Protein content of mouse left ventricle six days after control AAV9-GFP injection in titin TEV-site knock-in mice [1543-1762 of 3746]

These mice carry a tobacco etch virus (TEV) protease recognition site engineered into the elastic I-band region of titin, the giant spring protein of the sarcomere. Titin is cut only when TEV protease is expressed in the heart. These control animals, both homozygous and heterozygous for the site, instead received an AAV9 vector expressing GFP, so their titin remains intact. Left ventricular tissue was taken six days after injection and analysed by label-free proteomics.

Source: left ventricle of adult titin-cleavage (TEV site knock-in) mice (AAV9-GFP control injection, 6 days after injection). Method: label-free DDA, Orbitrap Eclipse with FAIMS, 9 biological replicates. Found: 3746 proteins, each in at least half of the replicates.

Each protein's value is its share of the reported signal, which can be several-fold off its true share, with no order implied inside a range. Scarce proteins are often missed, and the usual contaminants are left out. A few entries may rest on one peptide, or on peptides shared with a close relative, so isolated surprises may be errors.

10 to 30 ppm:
Gene name,Accession,Name
Actr10,Q9QZB7,Actin-related protein 10
Add3,Q9QYB5,Gamma-adducin
Afm,O89020,Afamin
Ahcyl1,Q80SW1,S-adenosylhomocysteine hydrolase-like protein 1
Aimp2,Q8R3V2,Aminoacyl tRNA synthase complex-interacting multifunctional protein 2
Ap1g1,Q8CBB7,AP-1 complex subunit gamma
Ap3d1,O54774,AP-3 complex subunit delta-1
Arpc3,Q9JM76,Actin-related protein 2/3 complex subunit 3
Atad1,Q9D5T0,Outer mitochondrial transmembrane helix translocase
Atxn10,P28658,Ataxin-10
Blvrb,Q923D2,Flavin reductase (NADPH)
Bri3bp,Q8BXV2,BRI3-binding protein
Camk2g,Q923T9,Calcium/calmodulin-dependent protein kinase type II subunit gamma
Cbr2,P08074,Carbonyl reductase [NADPH] 2
Cd93,O89103,Complement component C1q receptor
Ces1b,D3Z5G7,Carboxylic ester hydrolase
Clic5,A0A668KLB7,Chloride intracellular channel protein
Cul2,Q9D4H8,Cullin-2
Diablo,Q9JIQ3,Diablo IAP-binding mitochondrial protein
Dnaja1,P63037,DnaJ homolog subfamily A member 1
Eif4e,A0A0G2JGT5,Eukaryotic translation initiation factor 4E
Elob,P62869,Elongin-B
Eps15l1,Q60902,Epidermal growth factor receptor substrate 15-like 1
Esyt2,Q3TZZ7,Extended synaptotagmin-2
F12,Q80YC5,Coagulation factor XII
Flii,Q9JJ28,Protein flightless-1 homolog
Fmo2,Q8K2I3,Dimethylaniline monooxygenase [N-oxide-forming] 2
Gbp9,Q8BTS3,Guanylate-binding protein 9
Ggct,Q9D7X8,Gamma-glutamylcyclotransferase
Glrx5,A0A1Y7VN70,"Glutaredoxin-related protein 5, mitochondrial"
Grcc10,O35127,Protein C10
Gsta4,P24472,Glutathione S-transferase A4
Hars1,Q61035,"Histidine--tRNA ligase, cytoplasmic"
Hnrnpdl,Q9Z130,Heterogeneous nuclear ribonucleoprotein D-like
Hnrnpr,Q8VHM5,Heterogeneous nuclear ribonucleoprotein R
Hnrnpul1,Q8VDM6,Heterogeneous nuclear ribonucleoprotein U-like protein 1
Hrc,G5E8J6,Histidine-rich calcium-binding protein
Htatip2,Q9Z2G9,Protein HTATIP2
Iah1,Q9DB29,Isoamyl acetate-hydrolyzing esterase 1 homolog
Ighv1-9,A0A0A6YW37,Immunoglobulin heavy variable V1-9
Kif1a,Q6TA13,Kinesin-like protein KIF1A
Klkb1,P26262,Plasma kallikrein
Lpp,Q8BFW7,Lipoma-preferred partner homolog
Lrrc59,Q922Q8,Leucine-rich repeat-containing protein 59
Mars2,Q499X9,"Methionine--tRNA ligase, mitochondrial"
Mcam,Q8R2Y2,Cell surface glycoprotein MUC18
Mrpl1,Q99N96,Large ribosomal subunit protein uL1m
Mrps18c,Q8R2L5,Small ribosomal subunit protein bS18m
Mrps30,Q9D0G0,Large ribosomal subunit protein mL65
Mybbp1a,Q7TPV4,Myb-binding protein 1A
Naa10,Q9QY36,N-alpha-acetyltransferase 10
Nudt13,Q8JZU0,"NAD(P)H pyrophosphatase NUDT13, mitochondrial"
Oxsr1,Q6P9R2,Serine/threonine-protein kinase OSR1
Pdlim3,O70209,PDZ and LIM domain protein 3
Pdxk,Q8K183,Pyridoxal kinase
Pgm2,Q7TSV4,Phosphopentomutase
Pin1,Q9QUR7,Peptidyl-prolyl cis-trans isomerase NIMA-interacting 1
Pon3,Q62087,Serum paraoxonase/lactonase 3
Ppp1r13l,Q5I1X5,RelA-associated inhibitor
Ppp2r5c,Q60996,Serine/threonine-protein phosphatase 2A 56 kDa regulatory subunit gamma isoform
Ppp3r1,Q63810,Calcineurin subunit B type 1
Prkacb,P68181,cAMP-dependent protein kinase catalytic subunit beta
Pycard,Q9EPB4,Apoptosis-associated speck-like protein containing a CARD
Qki,Q9QYS9,KH domain-containing RNA-binding protein QKI
Rala,P63321,Ras-related protein Ral-A
Rnf114,Q9ET26,E3 ubiquitin-protein ligase RNF114
Rnf123,Q5XPI3,E3 ubiquitin-protein ligase RNF123
Rrbp1,A2AVJ7,Ribosome-binding protein 1
Serpinf1,P97298,Pigment epithelium-derived factor
Sf3a1,Q8K4Z5,Splicing factor 3A subunit 1
Snap23,O09044,Synaptosomal-associated protein 23
Snrpd1,P62315,Small nuclear ribonucleoprotein Sm D1
Srp54c,E9PXC0,Signal recognition particle 54 kDa protein
Tgfb1i1,Q62219,Transforming growth factor beta-1-induced transcript 1 protein
Tm9sf4,Q8BH24,Transmembrane 9 superfamily member 4
Tmed2,F6V6T4,Transmembrane emp24 domain-containing protein 2
Tmem160,Q9D938,Transmembrane protein 160
Uap1l1,Q3TW96,UDP-N-acetylhexosamine pyrophosphorylase-like protein 1
Uba2,Q9Z1F9,SUMO-activating enzyme subunit 2
Vtn,P29788,Vitronectin
Wiz,F6ZBR8,Protein Wiz

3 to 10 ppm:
Gene,Accession,Description
5730480H06Rik,A0A0G2JE33,RIKEN cDNA 5730480H06 gene
Abcf1,Q6P542,ATP-binding cassette sub-family F member 1
Abhd12,Q99LR1,Lysophosphatidylserine lipase ABHD12
Ago2,Q8CJG0,Protein argonaute-2
Agps,A2AL50,Alkylglycerone-phosphate synthase
Ahnak2,A0A7N9VR94,AHNAK nucleoprotein 2
Akap1,O08715,"A-kinase anchor protein 1, mitochondrial"
Ankrd1,Q9CR42,Ankyrin repeat domain-containing protein 1
Apip,Q9WVQ5,Methylthioribulose-1-phosphate dehydratase
Apoc1,P34928,Apolipoprotein C-I
Apoe,P08226,Apolipoprotein E
Arfgap2,Q99K28,ADP-ribosylation factor GTPase-activating protein 2
Arl3,Q9WUL7,ADP-ribosylation factor-like protein 3
Aspscr1,Q8VBT9,Tether containing UBX domain for GLUT4
Atad3a,Q925I1,ATPase family AAA domain-containing protein 3A
Azgp1,Q64726,Zinc-alpha-2-glycoprotein
Bola1,Q9D8S9,BolA-like protein 1
Bzw2,Q91VK1,eIF5-mimic protein 1
Cbx1,P83917,Chromobox protein homolog 1
Cd47,A0A2R8VI94,Leukocyte surface antigen CD47
Cd81,P35762,CD81 antigen
Cdh5,P55284,Cadherin-5
Chchd3,Q9CRB9,MICOS complex subunit Mic19
Cops9,D3Z159,COP9 signalosome complex subunit 9
Cox15,Q8BJ03,Heme A synthase COX15
Dcun1d2,Q8BZJ7,DCN1-like protein 2
Efhd2,Q8C845,EF-hand domain-containing protein D2
Eif4a3,Q91VC3,Eukaryotic initiation factor 4A-III
Emc2,Q9CRD2,ER membrane protein complex subunit 2
Enoph1,Q8BGB7,Enolase-phosphatase E1
Epm2aip1,Q8VEH5,EPM2A-interacting protein 1
Fam114a2,Q8VE88,Protein FAM114A2
Fam136a,A0A0N4SWI4,Protein FAM136A
Fars2,Q99M01,"Phenylalanine--tRNA ligase, mitochondrial"
Fbp2,P70695,"Fructose-1,6-bisphosphatase isozyme 2"
Fitm1,Q91V79,Fat storage-inducing transmembrane protein 1
Fnta,Q61239,Protein farnesyltransferase/geranylgeranyltransferase type-1 subunit alpha
Gaa,P70699,Lysosomal alpha-glucosidase
Gimap4,Q99JY3,GTPase IMAP family member 4
Gnpat,P98192,Dihydroxyacetone phosphate acyltransferase
Golga4,Q91VW5,Golgin subfamily A member 4
Gp5,Q9QZU3,Platelet glycoprotein V
Gpcpd1,Q8C0L9,Glycerophosphocholine phosphodiesterase GPCPD1
H1-0,P10922,Histone H1.0
H1-1,P43275,Histone H1.1
Hmox2,O70252,Heme oxygenase 2
Hook3,Q8BUK6,Protein Hook homolog 3
Hspbp1,Q99P31,Hsp70-binding protein 1
Ighv1-54,A0A075B5W5,Immunoglobulin heavy variable V1-54
Iglc2,Q99JC1,Ig lambda-2 chain C region
Inmt,P40936,Indolethylamine N-methyltransferase
Itih3,Q61704,Inter-alpha-trypsin inhibitor heavy chain H3
Kpna6,Q4FJZ2,Importin subunit alpha
Ldhd,Q7TNG8,"Probable D-lactate dehydrogenase, mitochondrial"
Lgals3bp,Q07797,Galectin-3-binding protein
Lmo7,F6VG99,LIM domain only 7
Lonrf2,F6ZE64,LON peptidase N-terminal domain and ring finger 2
Lsm8,A0A0N4SUZ3,U6 snRNA-associated Sm-like protein LSm8
Lyrm7,Q9DA03,Complex III assembly factor LYRM7
Man2c1,E9PZ88,Alpha-mannosidase
Mapk1,P63085,Mitogen-activated protein kinase 1
Mipep,A0A286YDC5,Mitochondrial intermediate peptidase
Mrc2,Q64449,C-type mannose receptor 2
Mrpl17,A0A1B0GSV1,"39S ribosomal protein L17, mitochondrial"
Mrpl9,Q99N94,Large ribosomal subunit protein bL9m
Mrps16,Q9CPX7,Small ribosomal subunit protein bS16m
Mrps18b,Q99N84,Small ribosomal subunit protein mS40
Msrb3,A0A0R4J139,Peptide-methionine (R)-S-oxide reductase
mt-Nd2,P03893,NADH-ubiquinone oxidoreductase chain 2
Mtap,Q9CQ65,S-methyl-5'-thioadenosine phosphorylase
Mycbp,A2A7K5,c-Myc-binding protein
Myl1,P05977,"Myosin light chain 1/3, skeletal muscle isoform"
Ndufaf2,A0A286YE75,NADH dehydrogenase [ubiquinone] 1 alpha subcomplex assembly factor 2
Ndufaf7,Q9CWG8,"Protein arginine methyltransferase NDUFAF7, mitochondrial"
Nenf,Q9CQ45,Neudesin
Nif3l1,Q9EQ80,NIF3-like protein 1
Nisch,Q80TM9,Nischarin
Nol3,Q9D1X0,Nucleolar protein 3
Nubpl,Q9CWD8,Iron-sulfur cluster transfer protein NUBPL
P01655,P01655,Ig kappa chain V-III region PC 7132
P01878,P01878,Ig alpha chain C region
Pck2,A0A0R4J0G0,Phosphoenolpyruvate carboxykinase (GTP)
Pcyox1,Q9CQF9,Prenylcysteine oxidase 1
Pex19,Q8VCI5,Peroxisomal biogenesis factor 19
Pgrmc1,O55022,Membrane-associated progesterone receptor component 1
Pitpnb,Q8JZZ5,Phosphatidylinositol transfer protein beta isoform
Podxl,Q9R0M4,Podocalyxin
Pon2,Q62086,Serum paraoxonase/arylesterase 2
Ppic,P30412,Peptidyl-prolyl cis-trans isomerase C
Ppm1f,Q8CGA0,Protein phosphatase 1F
Ppox,P51175,Protoporphyrinogen oxidase
Ppp2r3a,B2RXC8,3222402P14Rik protein
Ppp5c,Q60676,Serine/threonine-protein phosphatase 5
Ppp6r3,G5E8R4,Serine/threonine-protein phosphatase 6 regulatory subunit 3
Prorsd1,Q9D820,Prolyl-tRNA synthetase associated domain-containing protein 1
Psmd8,Q9CX56,26S proteasome non-ATPase regulatory subunit 8
Ptpa,P58389,Serine/threonine-protein phosphatase 2A activator
Pxmp2,D6REH1,Peroxisomal membrane protein 2
Qsox1,Q8BND5,Sulfhydryl oxidase 1
Rab11fip5,A0A0N4SW73,Rab11 family-interacting protein 5
Rab14,Q91V41,Ras-related protein Rab-14
Rab5b,P61021,Ras-related protein Rab-5B
Rabggta,Q9JHK4,Geranylgeranyl transferase type-2 subunit alpha
Rad23b,P54728,UV excision repair protein RAD23 homolog B
Rpl10a,Q5XJF6,Ribosomal protein
Rpl23,P62830,Large ribosomal subunit protein uL14
Rpl36,P47964,Large ribosomal subunit protein eL36
Rplp1,P47955,Large ribosomal subunit protein P1
Rps14,D3YVF4,40S ribosomal protein S14
Sec31a,Q3UPL0,Protein transport protein Sec31A
Sf3b3,Q921M3,Splicing factor 3B subunit 3
Sh3bgrl3,Q91VW3,SH3 domain-binding glutamic acid-rich-like protein 3
Sh3glb1,Q9JK48,Endophilin-B1
Slc25a51,Q5HZI9,Mitochondrial nicotinamide adenine dinucleotide transporter SLC25A51
Snx12,Q3TGS7,Sorting nexin-12
Sra1,Q80VJ2,Steroid receptor RNA activator 1
Srm,Q64674,Spermidine synthase
Srp72,F8VQC1,Signal recognition particle subunit SRP72
Srsf10,Q3TFP0,Serine/arginine-rich-splicing factor 10
Stat1,Q8C3V4,Signal transducer and activator of transcription
Stat5b,P42232,Signal transducer and activator of transcription 5B
Stk39,Q9Z1W9,STE20/SPS1-related proline-alanine-rich protein kinase
Strip2,Q8C9H6,Striatin-interacting proteins 2
Stxbp1,O08599,Syntaxin-binding protein 1
Suox,Q8R086,"Sulfite oxidase, mitochondrial"
Synj2bp,Q9D6K5,Synaptojanin-2-binding protein
Tbcb,Q9D1E6,Tubulin-folding cofactor B
Tcap,O70548,Telethonin
Tgfbi,Q3UXJ2,Transforming growth factor-beta-induced protein ig-h3
Tmem177,Q8BPE4,Transmembrane protein 177
Tomm34,Q9CYG7,Mitochondrial import receptor subunit TOM34
Tsn,Q62348,Translin
Uap1,Q91YN5,UDP-N-acetylhexosamine pyrophosphorylase
Ubap2l,A0A0G2JDV6,Ubiquitin-associated protein 2-like
Ube3a,O08759,Ubiquitin-protein ligase E3A
Vbp1,P61759,Prefoldin subunit 3
Vps13c,Q8BX70,Intermembrane lipid transfer protein VPS13C
Vps45,P97390,Vacuolar protein sorting-associated protein 45
Vwf,E9QPU1,von Willebrand factor